## COMMD9 (COMM domain containing 9), Equus caballus

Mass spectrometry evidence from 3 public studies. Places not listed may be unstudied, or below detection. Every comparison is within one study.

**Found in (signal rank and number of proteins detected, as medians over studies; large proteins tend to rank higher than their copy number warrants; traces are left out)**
  myofibroblasts [#1400 of 3200 (1 study)]
  articular cartilage [#2000 of 3000 (1 study)]
  right atrium [#2600 of 4800 (1 study)]
  left atrium [#2600 of 4500 (1 study)]
  right ventricle [#2700 of 4600 (1 study)]
  left ventricle [#2700 of 4500 (1 study)]